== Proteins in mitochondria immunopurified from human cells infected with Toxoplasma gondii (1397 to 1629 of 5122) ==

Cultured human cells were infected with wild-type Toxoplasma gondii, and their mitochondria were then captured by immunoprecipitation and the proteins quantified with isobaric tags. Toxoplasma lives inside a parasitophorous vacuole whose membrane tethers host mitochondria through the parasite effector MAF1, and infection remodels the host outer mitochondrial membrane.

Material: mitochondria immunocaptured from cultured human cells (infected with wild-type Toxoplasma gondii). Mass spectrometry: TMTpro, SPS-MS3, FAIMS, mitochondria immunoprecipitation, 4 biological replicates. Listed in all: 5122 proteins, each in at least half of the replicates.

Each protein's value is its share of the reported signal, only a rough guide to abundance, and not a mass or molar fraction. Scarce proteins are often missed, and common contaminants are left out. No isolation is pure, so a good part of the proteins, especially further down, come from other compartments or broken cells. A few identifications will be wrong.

1397. CCDC90B, Coiled-coil domain-containing protein 90B, mitochondrial  97 ppm, annotated in: mitochondrion
1398. EPPK1, Epiplakin  97 ppm, annotated in: cytoplasm and cytoskeleton
1399. MDM1, Nuclear protein MDM1  97 ppm, annotated in: nucleus and cytoplasm
1400. STIP1, Stress-induced-phosphoprotein 1  97 ppm, annotated in: cytoplasm and nucleus
1401. LARP1, La-related protein 1  97 ppm, annotated in: cytoplasm and cytoplasmic granule
1402. PLOD3, Multifunctional procollagen lysine hydroxylase and glycosyltransferase LH3  97 ppm, annotated in: rough endoplasmic reticulum and endoplasmic reticulum
1403. SMARCC1, SWI/SNF complex subunit SMARCC1  97 ppm, annotated in: nucleus and cytoplasm
1404. KIF14, Kinesin-like protein KIF14  97 ppm, annotated in: nucleus and cytoplasm
1405. SGO2, Shugoshin 2  96 ppm, annotated in: nucleus and chromosome
1406. CNTRL, Centriolin  96 ppm, annotated in: cytoplasm and cytoskeleton
1407. TGGT1_215220, Uncharacterized protein from Toxoplasma gondii  96 ppm
1408. RPIA, Ribose-5-phosphate isomerase  96 ppm
1409. H2AZ2/H2AZ1, Histone H2A.V  96 ppm, annotated in: nucleus and chromosome
1410. AKR7A2, Aflatoxin B1 aldehyde reductase member 2  96 ppm, annotated in: mitochondrion and Golgi
1411. CFL2, Cofilin-2  96 ppm, annotated in: nucleus and cytoplasm
1412. PHPT1, 14 kDa phosphohistidine phosphatase  96 ppm, annotated in: cytoplasm
1413. MT-ATP8, ATP synthase F(0) complex subunit 8  96 ppm, annotated in: mitochondrion
1414. LSM4, U6 snRNA-associated Sm-like protein LSm4  96 ppm, annotated in: nucleus
1415. PFDN6, Prefoldin subunit 6  95 ppm
1416. PTBP1, Polypyrimidine tract-binding protein 1  95 ppm
1417. RAB24, Ras-related protein Rab-24  95 ppm, annotated in: cytoplasm and cytosol
1418. TBC1D31, TBC1 domain family member 31  95 ppm, annotated in: cytoplasm and cytoskeleton
1419. SNRNP40, U5 small nuclear ribonucleoprotein 40 kDa protein  95 ppm, annotated in: nucleus
1420. TAMM41, Phosphatidate cytidylyltransferase, mitochondrial  95 ppm, annotated in: mitochondrion
1421. S100A6, Protein S100-A6  95 ppm, annotated in: nucleus and cytoplasm
1422. TIMM22, Mitochondrial import inner membrane translocase subunit Tim22  95 ppm, annotated in: mitochondrion
1423. MTCH1, Mitochondrial carrier homolog 1  94 ppm, annotated in: mitochondrion
1424. DNAJB2, DnaJ homolog subfamily B member 2  94 ppm, annotated in: cytoplasm and nucleus
1425. TGGT1_290660, RNA recognition motif-containing protein from Toxoplasma gondii  94 ppm
1426. NACA, Nascent polypeptide-associated complex subunit alpha, muscle-specific form  94 ppm, annotated in: cytoplasm and nucleus
1427. CTNNB1, Catenin beta-1  94 ppm, annotated in: cytoplasm and nucleus
1428. CACTIN, Splicing factor Cactin  94 ppm, annotated in: nucleus and cytoplasm
1429. TARDBP, TAR DNA-binding protein 43  94 ppm, annotated in: nucleus and cytoplasm
1430. GNG5, Guanine nucleotide-binding protein G(I)/G(S)/G(O) subunit gamma-5  94 ppm, annotated in: cell membrane
1431. TOP2A, DNA topoisomerase 2-alpha  94 ppm, annotated in: cytoplasm and nucleus
1432. RBM26, RNA-binding protein 26  94 ppm
1433. ECHDC1, Ethylmalonyl-CoA decarboxylase  93 ppm, annotated in: cytoplasm and cytosol
1434. RAB9A, Ras-related protein Rab-9A  93 ppm, annotated in: cell membrane and endoplasmic reticulum
1435. PRRC2B, Protein PRRC2B  93 ppm
1436. CMAS, N-acylneuraminate cytidylyltransferase  93 ppm, annotated in: nucleus
1437. MSN, Moesin  93 ppm, annotated in: cell membrane and cytoplasm
1438. NFYA, Nuclear transcription factor Y subunit alpha  93 ppm, annotated in: nucleus
1439. MRPS15, Small ribosomal subunit protein uS15m  93 ppm, annotated in: mitochondrion
1440. MTA2, Metastasis-associated protein MTA2  93 ppm, annotated in: nucleus
1441. MRPS2, Small ribosomal subunit protein uS2m  92 ppm, annotated in: mitochondrion
1442. GTF2E2, Transcription initiation factor IIE subunit beta  92 ppm, annotated in: nucleus
1443. GTPBP3, 5-taurinomethyluridine-[tRNA] synthase subunit GTPB3, mitochondrial  92 ppm, annotated in: mitochondrion and cytoplasm
1444. SPTY2D1, Protein SPT2 homolog  92 ppm, annotated in: nucleus and nucleolus
1445. THEM6, Protein THEM6  92 ppm, annotated in: secreted
1446. RHOT2, Mitochondrial Rho GTPase 2  92 ppm, annotated in: mitochondrion
1447. COA1, Cytochrome c oxidase assembly factor 1 homolog  92 ppm, annotated in: mitochondrion
1448. TGGT1_213350, Ribosomal protein RPS15 from Toxoplasma gondii  92 ppm
1449. PSMC1, 26S proteasome regulatory subunit 4  92 ppm, annotated in: cytoplasm and nucleus
1450. TGGT1_316250, Uncharacterized protein from Toxoplasma gondii  92 ppm
1451. DAXX, Death domain-associated protein 6  92 ppm, annotated in: cytoplasm and nucleus
1452. TGGT1_319340, Kelch motif protein from Toxoplasma gondii  92 ppm
1453. RNF138, E3 ubiquitin-protein ligase RNF138  92 ppm, annotated in: chromosome
1454. CWC25, Pre-mRNA-splicing factor CWC25 homolog  92 ppm, annotated in: nucleus
1455. AGMAT, Guanidino acid hydrolase, mitochondrial  92 ppm, annotated in: mitochondrion
1456. PHIP, PH-interacting protein  91 ppm, annotated in: nucleus
1457. PTN, Pleiotrophin  91 ppm, annotated in: secreted
1458. NDUFS7, NADH dehydrogenase [ubiquinone] iron-sulfur protein 7, mitochondrial  91 ppm, annotated in: mitochondrion
1459. CHTOP, Chromatin target of PRMT1 protein  91 ppm, annotated in: nucleus and nucleolus
1460. TOR1AIP1, Torsin-1A-interacting protein 1  91 ppm, annotated in: nucleus
1461. CDH2, Cadherin-2  91 ppm, annotated in: cell membrane and sarcolemma
1462. ANAPC16, Anaphase-promoting complex subunit 16  91 ppm, annotated in: cytoplasm and nucleus
1463. DUSP11, RNA/RNP complex-1-interacting phosphatase  91 ppm, annotated in: nucleus
1464. VTI1B, Vesicle transport through interaction with t-SNAREs homolog 1B  91 ppm, annotated in: early endosome membrane and late endosome membrane
1465. TGGT1_238010, Ribosomal protein RPL23A from Toxoplasma gondii  90 ppm
1466. TGGT1_251690, serine--tRNA ligase from Toxoplasma gondii  90 ppm
1467. DNAJC1, DnaJ homolog subfamily C member 1  90 ppm, annotated in: endoplasmic reticulum and nucleus
1468. ARMC1, Armadillo repeat-containing protein 1  90 ppm, annotated in: cytoplasm and mitochondrion
1469. PNPLA4, Patatin-like phospholipase domain-containing protein 4  90 ppm, annotated in: mitochondrion
1470. TGGT1_310030, Putative cyclase-associated protein from Toxoplasma gondii  90 ppm
1471. ABCD1, ATP-binding cassette sub-family D member 1  89 ppm, annotated in: peroxisome and mitochondrion
1472. CCN2, CCN family member 2  89 ppm, annotated in: secreted and extracellular space
1473. FLOT1, Flotillin-1  89 ppm, annotated in: cell membrane and endosome
1474. ABCD3, ATP-binding cassette sub-family D member 3  88 ppm, annotated in: peroxisome
1475. NOP53, Ribosome biogenesis protein NOP53  88 ppm, annotated in: nucleus and nucleolus
1476. SNW1, SNW domain-containing protein 1  88 ppm, annotated in: nucleus
1477. RBFA, Putative ribosome-binding factor A, mitochondrial  88 ppm, annotated in: mitochondrion
1478. MARK3, MAP/microtubule affinity-regulating kinase 3  88 ppm, annotated in: cell membrane and cell projection
1479. SCFD1, Sec1 family domain-containing protein 1  88 ppm, annotated in: cytoplasm and endoplasmic reticulum
1480. TWSG1, Twisted gastrulation protein homolog 1  88 ppm, annotated in: secreted
1481. OFD1, Centriole and centriolar satellite protein OFD1  88 ppm, annotated in: cytoplasm and cytoskeleton
1482. FNDC3A, Fibronectin type-III domain-containing protein 3A  87 ppm, annotated in: Golgi
1483. MEPCE, 7SK snRNA methylphosphate capping enzyme  87 ppm, annotated in: nucleus
1484. TTC17, Tetratricopeptide repeat protein 17  87 ppm, annotated in: cytoplasm and cell membrane
1485. RHOG, Rho-related GTP-binding protein RhoG  87 ppm, annotated in: cell membrane
1486. SRSF3, Serine/arginine-rich splicing factor 3  87 ppm, annotated in: nucleus and cytoplasm
1487. SPCS3, Signal peptidase complex subunit 3  87 ppm, annotated in: endoplasmic reticulum
1488. DDX47, Probable ATP-dependent RNA helicase DDX47  87 ppm, annotated in: nucleus and nucleolus
1489. NOL10, Nucleolar protein 10  87 ppm, annotated in: nucleus and nucleolus
1490. TIMMDC1, Complex I assembly factor TIMMDC1, mitochondrial  87 ppm, annotated in: mitochondrion
1491. RPL14, Large ribosomal subunit protein eL14  87 ppm, annotated in: cytoplasm
1492. RPL18, Large ribosomal subunit protein eL18  86 ppm, annotated in: cytoplasm and cytosol
1493. MISP, Mitotic interactor and substrate of PLK1  86 ppm, annotated in: cell junction and focal adhesion
1494. NME4, Nucleoside diphosphate kinase, mitochondrial  86 ppm, annotated in: mitochondrion
1495. TSG101, Tumor susceptibility gene 101 protein  86 ppm, annotated in: cytoplasm and early endosome membrane
1496. CENPV, Centromere protein V  86 ppm, annotated in: chromosome and centromere
1497. UBA52, Ubiquitin-ribosomal protein eL40 fusion protein  85 ppm, annotated in: cytoplasm and nucleus
1498. TGGT1_297060, Phosphoglycerate mutase from Toxoplasma gondii  85 ppm
1499. CDCA8, Borealin  85 ppm, annotated in: nucleus and nucleolus
1500. ALYREF, Aly/REF export factor  85 ppm
1501. TGGT1_226830, DnaK family protein from Toxoplasma gondii  84 ppm
1502. CHD4, Chromodomain-helicase-DNA-binding protein 4  84 ppm, annotated in: nucleus and cytoplasm
1503. ADAR, Double-stranded RNA-specific adenosine deaminase  84 ppm, annotated in: cytoplasm and nucleus
1504. TGGT1_315610, Uncharacterized protein from Toxoplasma gondii  84 ppm
1505. TGGT1_235140, Uncharacterized protein from Toxoplasma gondii  84 ppm
1506. JPH1, Junctophilin-1  84 ppm, annotated in: cell membrane and endoplasmic reticulum
1507. ATF6, Cyclic AMP-dependent transcription factor ATF-6 alpha  84 ppm, annotated in: endoplasmic reticulum and Golgi
1508. PDP2, [Pyruvate dehydrogenase [acetyl-transferring]]-phosphatase 2, mitochondrial  84 ppm, annotated in: mitochondrion
1509. AUP1, Lipid droplet-regulating VLDL assembly factor AUP1  84 ppm, annotated in: endoplasmic reticulum and lipid droplet
1510. CHD3, Chromodomain-helicase-DNA-binding protein 3  84 ppm, annotated in: nucleus and pml body
1511. TGGT1_250710, Microneme protein MIC10 from Toxoplasma gondii  84 ppm
1512. HLA-B, HLA class I histocompatibility antigen, B alpha chain  84 ppm, annotated in: cell membrane and endoplasmic reticulum
1513. FAM204A, Protein FAM204A  83 ppm
1514. POR, NADPH--cytochrome P450 reductase  83 ppm, annotated in: endoplasmic reticulum
1515. BOLA2, BolA-like protein 2  83 ppm, annotated in: cytoplasm and nucleus
1516. ARID2, AT-rich interactive domain-containing protein 2  83 ppm, annotated in: nucleus
1517. HNRNPH3, Heterogeneous nuclear ribonucleoprotein H3  83 ppm, annotated in: nucleus
1518. TMEM109, Voltage-gated monoatomic cation channel TMEM109  83 ppm, annotated in: nucleus and endoplasmic reticulum
1519. TGGT1_248700, Alveolin domain containing intermediate filament IMC12 from Toxoplasma gondii  83 ppm
1520. AKAP17A, A-kinase anchor protein 17A  83 ppm, annotated in: nucleus
1521. PRDX2, Peroxiredoxin-2  83 ppm, annotated in: cytoplasm
1522. PEX16, Peroxisomal membrane protein PEX16  83 ppm, annotated in: peroxisome
1523. VARS2, Valine--tRNA ligase, mitochondrial  82 ppm, annotated in: mitochondrion
1524. PIMREG, Protein PIMREG  82 ppm, annotated in: nucleus and nucleolus
1525. TGGT1_204020, Ribosomal protein RPL8 from Toxoplasma gondii  82 ppm
1526. TGGT1_225120, Uncharacterized protein from Toxoplasma gondii  82 ppm
1527. SRSF10, Serine/arginine-rich splicing factor 10  82 ppm, annotated in: nucleus and cytoplasm
1528. LAMP1, Lysosome-associated membrane glycoprotein 1  82 ppm, annotated in: lysosome and endosome membrane
1529. SREK1IP1, Protein SREK1IP1  82 ppm
1530. TGGT1_313440, Transmembrane protein from Toxoplasma gondii  82 ppm
1531. SUGP2, SURP and G-patch domain-containing protein 2  82 ppm, annotated in: nucleus
1532. SRPK1, SRSF protein kinase 1  82 ppm, annotated in: cytoplasm and nucleus
1533. PLPBP, Pyridoxal phosphate homeostasis protein  82 ppm
1534. MRPS17, Small ribosomal subunit protein uS17m  82 ppm, annotated in: mitochondrion
1535. ELOC, Elongin-C  81 ppm, annotated in: nucleus
1536. RAB1B, Ras-related protein Rab-1B  81 ppm, annotated in: cytoplasm and membrane
1537. PUF60, Poly(U)-binding-splicing factor PUF60  81 ppm, annotated in: nucleus
1538. ECT2, Protein ECT2  81 ppm, annotated in: nucleus and cytoplasm
1539. RPL7, Large ribosomal subunit protein uL30  81 ppm, annotated in: cytoplasm
1540. SLC12A2, Solute carrier family 12 member 2  81 ppm, annotated in: basolateral cell membrane
1541. TGGT1_227970, Histone family DNA-binding protein from Toxoplasma gondii  80 ppm
1542. PSME3, Proteasome activator complex subunit 3  80 ppm, annotated in: nucleus and cytoplasm
1543. UBE2S, Ubiquitin-conjugating enzyme E2 S  80 ppm
1544. ZNF24, Zinc finger protein 24  80 ppm, annotated in: nucleus
1545. PGRMC2, Membrane-associated progesterone receptor component 2  80 ppm, annotated in: membrane and nucleus
1546. PCCB, Propionyl-CoA carboxylase beta chain, mitochondrial  80 ppm, annotated in: mitochondrion
1547. TGGT1_205340, 40S ribosomal protein S12 from Toxoplasma gondii  80 ppm
1548. TGGT1_291890, Microneme protein MIC1 from Toxoplasma gondii  80 ppm
1549. POLR1G, DNA-directed RNA polymerase I subunit RPA34  80 ppm, annotated in: nucleus and nucleolus
1550. TGGT1_261790, Transmembrane protein from Toxoplasma gondii  80 ppm
1551. DNTTIP1, Deoxynucleotidyltransferase terminal-interacting protein 1  80 ppm, annotated in: nucleus
1552. ZCCHC9, Zinc finger CCHC domain-containing protein 9  80 ppm, annotated in: nucleus and nucleolus
1553. TXNDC12, Thioredoxin domain-containing protein 12  80 ppm, annotated in: endoplasmic reticulum
1554. CRAT, Carnitine O-acetyltransferase  80 ppm, annotated in: endoplasmic reticulum and peroxisome
1555. NELFE, Negative elongation factor E  80 ppm, annotated in: nucleus and chromosome
1556. TPM2, Tropomyosin 2  80 ppm
1557. TUBA1B, Tubulin alpha-1B chain  79 ppm, annotated in: cytoplasm and cytoskeleton
1558. COL4A2, Collagen alpha-2(IV) chain  79 ppm, annotated in: secreted and extracellular space
1559. ADPRS, ADP-ribosylhydrolase ARH3  79 ppm, annotated in: nucleus and cytoplasm
1560. DEK, Protein DEK  79 ppm, annotated in: nucleus
1561. NUP214, Nuclear pore complex protein Nup214  79 ppm, annotated in: nucleus and nuclear pore complex
1562. RCN2, Reticulocalbin-2  79 ppm, annotated in: endoplasmic reticulum
1563. TGGT1_208030, Microneme protein MIC4 from Toxoplasma gondii  79 ppm
1564. PPP1R12A, Protein phosphatase 1 regulatory subunit 12A  79 ppm, annotated in: cytoplasm and cytoskeleton
1565. TGGT1_318230, Phosphoglycerate kinase from Toxoplasma gondii  79 ppm
1566. PLRG1, Pleiotropic regulator 1  79 ppm, annotated in: nucleus
1567. RPLP0, Large ribosomal subunit protein uL10  79 ppm, annotated in: nucleus and cytoplasm
1568. TGGT1_209290, Ribosomal protein RPS28 from Toxoplasma gondii  78 ppm
1569. NEDD8, NEDD8 ubiquitin like modifier  78 ppm
1570. MIB1, E3 ubiquitin-protein ligase MIB1  78 ppm, annotated in: cytoplasm and cytoskeleton
1571. NTPCR, Cancer-related nucleoside-triphosphatase  78 ppm
1572. PLOD1, Procollagen-lysine,2-oxoglutarate 5-dioxygenase 1  78 ppm, annotated in: rough endoplasmic reticulum membrane
1573. MBD4, Methyl-CpG-binding domain protein 4  77 ppm, annotated in: nucleus
1574. TGGT1_291960, Rhoptry kinase family protein ROP40 (Incomplete catalytic triad) from Toxoplasma gondii  77 ppm
1575. TGGT1_239260, Histone H4 from Toxoplasma gondii  77 ppm
1576. SLTM, SAFB-like transcription modulator  77 ppm, annotated in: nucleus
1577. TGGT1_250770, RNA helicase from Toxoplasma gondii  77 ppm
1578. PSMA6, Proteasome subunit alpha type-6  77 ppm, annotated in: cytoplasm and nucleus
1579. SF3B3, Splicing factor 3B subunit 3  77 ppm, annotated in: nucleus
1580. GTSE1, G2 and S phase-expressed protein 1  77 ppm, annotated in: cytoplasm and cytoskeleton
1581. CD59, CD59 glycoprotein  77 ppm, annotated in: cell membrane and secreted
1582. TGGT1_215460, 40S ribosomal protein S24 from Toxoplasma gondii  77 ppm
1583. NUP50, Nuclear pore complex protein Nup50  77 ppm, annotated in: nucleus and nuclear pore complex
1584. ZBTB5, Zinc finger and BTB domain-containing protein 5  77 ppm, annotated in: nucleus
1585. MTO1, 5-taurinomethyluridine-[tRNA] synthase subunit MTO1, mitochondrial  77 ppm, annotated in: mitochondrion
1586. TGGT1_214940, MIC2-associated protein M2AP from Toxoplasma gondii  77 ppm
1587. GOLGA3, Golgin subfamily A member 3  77 ppm, annotated in: cytoplasm and Golgi
1588. GLOD4, Glyoxalase domain-containing protein 4  77 ppm, annotated in: mitochondrion
1589. PABPN1, Polyadenylate-binding protein 2  77 ppm, annotated in: nucleus and cytoplasm
1590. SNRNP70, U1 small nuclear ribonucleoprotein 70 kDa  77 ppm, annotated in: nucleus and nucleoplasm
1591. RTN4, Reticulon-4  76 ppm, annotated in: endoplasmic reticulum and cell membrane
1592. MESD, LRP chaperone MESD  76 ppm, annotated in: endoplasmic reticulum
1593. RPL34, Large ribosomal subunit protein eL34  76 ppm, annotated in: cytoplasm and cytosol
1594. RUVBL2, RuvB-like 2  76 ppm, annotated in: nucleus and nucleoplasm
1595. RAI14, Ankycorbin  76 ppm, annotated in: cytoplasm and cytoskeleton
1596. TRPT1, tRNA 2'-phosphotransferase 1  76 ppm
1597. CHMP2A, Charged multivesicular body protein 2a  76 ppm, annotated in: late endosome membrane and nucleus
1598. MACROH2A1, Core histone macro-H2A.1  76 ppm, annotated in: nucleus and chromosome
1599. ESYT2, Extended synaptotagmin-2  76 ppm, annotated in: cell membrane and endoplasmic reticulum
1600. YBX3, Y-box-binding protein 3  75 ppm, annotated in: cytoplasm and nucleus
1601. TGGT1_216000, Alveolin domain containing intermediate filament IMC3 from Toxoplasma gondii  75 ppm
1602. POGLUT2, Protein O-glucosyltransferase 2  75 ppm, annotated in: endoplasmic reticulum
1603. RAB18, Ras-related protein Rab-18  75 ppm, annotated in: endoplasmic reticulum and Golgi
1604. TGGT1_263050, 60S ribosomal protein L13 from Toxoplasma gondii  75 ppm
1605. ACADSB, Short/branched chain specific acyl-CoA dehydrogenase, mitochondrial  75 ppm, annotated in: mitochondrion
1606. CHD1, Chromodomain-helicase-DNA-binding protein 1  75 ppm, annotated in: nucleus and cytoplasm
1607. ARHGEF40, Rho guanine nucleotide exchange factor 40  75 ppm, annotated in: cytoplasm
1608. THYN1, Thymocyte nuclear protein 1  75 ppm, annotated in: nucleus
1609. COX20, Cytochrome c oxidase assembly protein COX20, mitochondrial  74 ppm, annotated in: mitochondrion
1610. TWNK, Twinkle mtDNA helicase  74 ppm, annotated in: mitochondrion
1611. DHX9, ATP-dependent RNA helicase A  74 ppm, annotated in: nucleus and nucleoplasm
1612. EZR, Ezrin  74 ppm, annotated in: apical cell membrane and cell projection
1613. MRC2, C-type mannose receptor 2  74 ppm, annotated in: membrane
1614. TGGT1_230180, Uncharacterized protein from Toxoplasma gondii  74 ppm
1615. TGGT1_288840, Transmembrane protein from Toxoplasma gondii  74 ppm
1616. NDUFAB1, Acyl carrier protein, mitochondrial  74 ppm, annotated in: mitochondrion
1617. ADGRE5, Adhesion G protein-coupled receptor E5  74 ppm, annotated in: cell membrane and secreted
1618. NUP210, Nuclear pore membrane glycoprotein 210  74 ppm, annotated in: nucleus and nuclear pore complex
1619. NGDN, Neuroguidin  74 ppm, annotated in: nucleus and nucleolus
1620. RNF169, E3 ubiquitin-protein ligase RNF169  74 ppm, annotated in: chromosome and nucleus
1621. MLF2, Myeloid leukemia factor 2  73 ppm, annotated in: cytoplasm and nucleus
1622. PUM1, Pumilio homolog 1  73 ppm, annotated in: cytoplasm and p-body
1623. GNB2, Guanine nucleotide-binding protein G(I)/G(S)/G(T) subunit beta-2  73 ppm, annotated in: cytoplasm and perinuclear region
1624. CDC20, Cell division cycle protein 20 homolog  73 ppm, annotated in: cytoplasm and cytoskeleton
1625. NCOR1, Nuclear receptor corepressor 1  73 ppm, annotated in: nucleus
1626. RPL15, Large ribosomal subunit protein eL15  73 ppm, annotated in: cytoplasm
1627. STX4, Syntaxin-4  72 ppm, annotated in: cell membrane and cell projection
1628. HSPA13, Heat shock 70 kDa protein 13  72 ppm, annotated in: microsome and endoplasmic reticulum
1629. MTFP1, Mitochondrial fission process protein 1  72 ppm, annotated in: mitochondrion